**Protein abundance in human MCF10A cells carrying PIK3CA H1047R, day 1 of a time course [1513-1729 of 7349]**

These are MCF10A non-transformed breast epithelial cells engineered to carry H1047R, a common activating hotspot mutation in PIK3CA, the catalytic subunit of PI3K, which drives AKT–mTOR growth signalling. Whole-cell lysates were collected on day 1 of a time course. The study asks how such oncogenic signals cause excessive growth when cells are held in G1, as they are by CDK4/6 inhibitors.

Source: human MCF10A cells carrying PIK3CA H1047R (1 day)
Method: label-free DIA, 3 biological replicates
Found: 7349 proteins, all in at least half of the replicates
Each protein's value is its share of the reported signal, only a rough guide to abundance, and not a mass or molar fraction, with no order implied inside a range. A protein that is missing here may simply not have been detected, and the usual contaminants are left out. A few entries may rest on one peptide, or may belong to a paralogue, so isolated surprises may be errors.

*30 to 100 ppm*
AACS – Acetoacetyl-CoA synthetase
AASDHPPT – L-aminoadipate-semialdehyde dehydrogenase-phosphopantetheinyl transferase
ABCF3 – ATP-binding cassette sub-family F member 3
ACOX1 – Peroxisomal acyl-coenzyme A oxidase 1
ACTL6A – Actin-like protein 6A
ACY1 – Aminoacylase-1
ADI1 – Acireductone dioxygenase
AGL – Glycogen debranching enzyme
AGRN – Agrin
AHCTF1 – Protein ELYS
AK3 – GTP:AMP phosphotransferase AK3, mitochondrial
ALDH1L2 – Mitochondrial 10-formyltetrahydrofolate dehydrogenase
AP1M1 – AP-1 complex subunit mu-1
ARHGAP17 – Rho GTPase-activating protein 17
ARL8A – ADP-ribosylation factor-like protein 8A
ASCC1 – Activating signal cointegrator 1 complex subunit 1
ATP2B1 – Plasma membrane calcium-transporting ATPase 1
ATP6V1C1 – V-type proton ATPase subunit C 1
BTBD2 – BTB/POZ domain-containing protein 2
BYSL – Bystin
CAMK2G – Calcium/calmodulin-dependent protein kinase type II subunit gamma
CASP1 – Caspase-1
CAVIN2 – Caveolae-associated protein 2
CCAR1 – Cell division cycle and apoptosis regulator protein 1
CD2AP – CD2-associated protein
CDC42BPB – Serine/threonine-protein kinase MRCK beta
CDC73 – Parafibromin
CEBPZ – CCAAT/enhancer-binding protein zeta
CHMP1A – Charged multivesicular body protein 1a
CHMP4B – Charged multivesicular body protein 4b
CIAPIN1 – Anamorsin
CLNS1A – Methylosome subunit pICln
CLPP – ATP-dependent Clp protease proteolytic subunit, mitochondrial
CLPTM1 – Putative lipid scramblase CLPTM1
CNPY2 – Protein canopy homolog 2
COG1 – Conserved oligomeric Golgi complex subunit 1
COG5 – Conserved oligomeric Golgi complex subunit 5
COMMD8 – COMM domain-containing protein 8
COPS5 – COP9 signalosome complex subunit 5
COX6C – Cytochrome c oxidase subunit 6C
COX7A2 – Cytochrome c oxidase subunit 7A2, mitochondrial
CSK – Tyrosine-protein kinase CSK
CSTF2 – Cleavage stimulation factor subunit 2
CUL3 – Cullin-3
CYB5A – Cytochrome b5
DCTPP1 – dCTP pyrophosphatase 1
DDX23 – Probable ATP-dependent RNA helicase DDX23
DDX24 – ATP-dependent RNA helicase DDX24
DERL1 – Derlin-1
DHCR24 – Delta(24)-sterol reductase
DHCR7 – 7-dehydrocholesterol reductase
DIABLO – Diablo IAP-binding mitochondrial protein
DNAJB11 – DnaJ homolog subfamily B member 11
DNAJC8 – DnaJ homolog subfamily C member 8
DNPEP – Aspartyl aminopeptidase
DNTTIP2 – Deoxynucleotidyltransferase terminal-interacting protein 2
DPM1 – Dolichol-phosphate mannosyltransferase subunit 1
DTYMK – Thymidylate kinase
DUT – Deoxyuridine 5'-triphosphate nucleotidohydrolase, mitochondrial
EBP – 3-beta-hydroxysteroid-Delta(8),Delta(7)-isomerase
ECI1 – Enoyl-CoA delta isomerase 1, mitochondrial
EIF2AK4 – eIF-2-alpha kinase GCN2
EIF2B1 – Translation initiation factor eIF2B subunit alpha
EIF2B3 – Translation initiation factor eIF2B subunit gamma
ELAC2 – Zinc phosphodiesterase ELAC protein 2
ELP3 – Elongator complex protein 3
ENAH – Protein enabled homolog
EPS15L1 – Epidermal growth factor receptor substrate 15-like 1
EXOSC10 – Exosome complex component 10
FAM83A – Protein FAM83A
FASTKD2 – FAST kinase domain-containing protein 2, mitochondrial
FBXW5 – F-box/WD repeat-containing protein 5
FKBP9 – Peptidyl-prolyl cis-trans isomerase FKBP9
FLAD1 – FAD synthase
GIGYF2 – GRB10-interacting GYF protein 2
GM2A – Ganglioside GM2 activator
GNAI3 – Guanine nucleotide-binding protein G(i) subunit alpha-3
GNL2 – Nucleolar GTP-binding protein 2
GSR – Glutathione reductase, mitochondrial
HACD3 – Very-long-chain (3R)-3-hydroxyacyl-CoA dehydratase 3
HADH – Hydroxyacyl-coenzyme A dehydrogenase, mitochondrial
HDGFL2 – Hepatoma-derived growth factor-related protein 2
HEBP2 – Heme-binding protein 2
HIP1R – Huntingtin-interacting protein 1-related protein
HRAS – GTPase HRas
IFI16 – Gamma-interferon-inducible protein 16
IGF2R – Cation-independent mannose-6-phosphate receptor
IKBKG – NF-kappa-B essential modulator
ILK – Scaffold protein ILK
IMUP – Immortalization up-regulated protein
IVL – Involucrin
KDM2A – Lysine-specific demethylase 2A
LAMC1 – Laminin subunit gamma-1
LAMTOR1 – Ragulator complex protein LAMTOR1
LSM3 – U6 snRNA-associated Sm-like protein LSm3
LSS – Lanosterol synthase
MAGOHB – Protein mago nashi homolog 2
MAN2A1 – Alpha-mannosidase 2
MAN2B1 – Lysosomal alpha-mannosidase
MANF – Mesencephalic astrocyte-derived neurotrophic factor
MAPK14 – Mitogen-activated protein kinase 14
MAVS – Mitochondrial antiviral-signaling protein
MEMO1 – Protein MEMO1
MIPEP – Mitochondrial intermediate peptidase
MLKL – Mixed lineage kinase domain-like protein
MMP14 – Matrix metalloproteinase-14
MPRIP – Myosin phosphatase Rho-interacting protein
MPST – 3-mercaptopyruvate sulfurtransferase
MRPL39 – Large ribosomal subunit protein mL39
MRPL4 – Large ribosomal subunit protein uL4m
MRPL45 – Large ribosomal subunit protein mL45
MRPS23 – Small ribosomal subunit protein mS23
MRPS34 – Small ribosomal subunit protein mS34
MRPS35 – Small ribosomal subunit protein mS35
MRPS7 – Small ribosomal subunit protein uS7m
MTHFD2 – Bifunctional methylenetetrahydrofolate dehydrogenase/cyclohydrolase, mitochondrial
NAGK – N-acetyl-D-glucosamine kinase
NAT2 – Arylamine N-acetyltransferase 2
NCSTN – Nicastrin
NDRG1 – Protein NDRG1
NDUFA10 – NADH dehydrogenase [ubiquinone] 1 alpha subcomplex subunit 10, mitochondrial
NDUFA5 – NADH dehydrogenase [ubiquinone] 1 alpha subcomplex subunit 5
NDUFA6 – NADH dehydrogenase [ubiquinone] 1 alpha subcomplex subunit 6
NDUFAF2 – NADH dehydrogenase [ubiquinone] 1 alpha subcomplex assembly factor 2
NDUFB10 – NADH dehydrogenase [ubiquinone] 1 beta subcomplex subunit 10
NDUFB4 – NADH dehydrogenase [ubiquinone] 1 beta subcomplex subunit 4
NFKB2 – Nuclear factor NF-kappa-B p100 subunit
NIFK – MKI67 FHA domain-interacting nucleolar phosphoprotein
NMRAL1 – NmrA-like family domain-containing protein 1
NOL11 – Nucleolar protein 11
NOP9 – Nucleolar protein 9
NUFIP2 – FMR1-interacting protein NUFIP2
NUP107 – Nuclear pore complex protein Nup107
NUP133 – Nuclear pore complex protein Nup133
NUP160 – Nuclear pore complex protein Nup160
OSBP – Oxysterol-binding protein 1
OSBPL11 – Oxysterol-binding protein-related protein 11
PALLD – Palladin
PARP4 – Protein mono-ADP-ribosyltransferase PARP4
PCYOX1 – Prenylcysteine oxidase 1
PICALM – Phosphatidylinositol-binding clathrin assembly protein
PIP4K2C – Phosphatidylinositol 5-phosphate 4-kinase type-2 gamma
PMVK – Phosphomevalonate kinase
PPAT – Amidophosphoribosyltransferase
PPL – Periplakin
PPME1 – Protein phosphatase methylesterase 1
PPP1R12A – Protein phosphatase 1 regulatory subunit 12A
PPP3CA – Protein phosphatase 3 catalytic subunit alpha
PPP4R1 – Serine/threonine-protein phosphatase 4 regulatory subunit 1
PREPL – Prolyl endopeptidase-like
PRPF40A – Pre-mRNA-processing factor 40 homolog A
PRPF6 – Pre-mRNA-processing factor 6
PRRC2A – Protein PRRC2A
PTPA – Serine/threonine-protein phosphatase 2A activator
PYGM – Glycogen phosphorylase, muscle form
RAB21 – Ras-related protein Rab-21
RAB3GAP1 – Rab3 GTPase-activating protein catalytic subunit
RAC2 – Ras-related C3 botulinum toxin substrate 2
RB1 – Retinoblastoma-associated protein
RBM12 – RNA-binding protein 12
RBM28 – RNA-binding protein 28
RBM8A – RNA-binding protein 8A
REXO2 – Oligoribonuclease, mitochondrial
RPA1 – Replication protein A 70 kDa DNA-binding subunit
RPL37A – Large ribosomal subunit protein eL43
RPL7L1 – Ribosomal protein uL30-like
RRP1B – Ribosomal RNA processing protein 1 homolog B
RRP9 – U3 small nucleolar RNA-interacting protein 2
RRS1 – Ribosome biogenesis regulatory protein homolog
SARG – Specifically androgen-regulated gene protein
SART3 – Spliceosome associated factor 3, U4/U6 recycling protein
SCAMP3 – Secretory carrier-associated membrane protein 3
SDF4 – 45 kDa calcium-binding protein
SEC24B – Protein transport protein Sec24B
SGTA – Small glutamine-rich tetratricopeptide repeat-containing protein alpha
SH3GLB1 – Endophilin-B1
SKIC8 – Superkiller complex protein 8
SLC25A1 – Tricarboxylate transport protein, mitochondrial
SNX2 – Sorting nexin-2
SON – Protein SON
SPAG9 – C-Jun-amino-terminal kinase-interacting protein 4
SPR – Sepiapterin reductase
SREK1 – Splicing regulatory glutamine/lysine-rich protein 1
SRP9 – Signal recognition particle 9 kDa protein
SRSF11 – Serine/arginine-rich splicing factor 11
SRSF6 – Serine/arginine-rich splicing factor 6
SRSF9 – Serine/arginine-rich splicing factor 9
STOM – Stomatin
STUB1 – E3 ubiquitin-protein ligase CHIP
SUCLA2 – Succinate--CoA ligase [ADP-forming] subunit beta, mitochondrial
SUMO2 – Small ubiquitin-related modifier 2
TAX1BP3 – Tax1-binding protein 3
TBL3 – Transducin beta-like protein 3
TECR – Very-long-chain enoyl-CoA reductase
TMCO1 – Calcium load-activated calcium channel
TMEM165 – Putative divalent cation/proton antiporter TMEM165
TMX1 – Thioredoxin-related transmembrane protein 1
TNPO2 – Transportin-2
TPD52 – Tumor protein D52
TPM2 – Tropomyosin beta chain
TRAPPC3 – Trafficking protein particle complex subunit 3
TRIP6 – Thyroid receptor-interacting protein 6
TUBG1 – Tubulin gamma-1 chain
TUBGCP2 – Gamma-tubulin complex component 2
TYMP – Thymidine phosphorylase
UBAP2 – Ubiquitin-associated protein 2
UBE3C – Ubiquitin-protein ligase E3C
UBLCP1 – Ubiquitin-like domain-containing CTD phosphatase 1
USP15 – Ubiquitin carboxyl-terminal hydrolase 15
WDR12 – Ribosome biogenesis protein WDR12
WDR44 – WD repeat-containing protein 44
XDH – Xanthine dehydrogenase/oxidase
XPNPEP1 – Xaa-Pro aminopeptidase 1
XPO7 – Exportin-7
YTHDF2 – YTH domain-containing family protein 2
ZC3HAV1 – Zinc finger CCCH-type antiviral protein 1
ZPR1 – Zinc finger protein ZPR1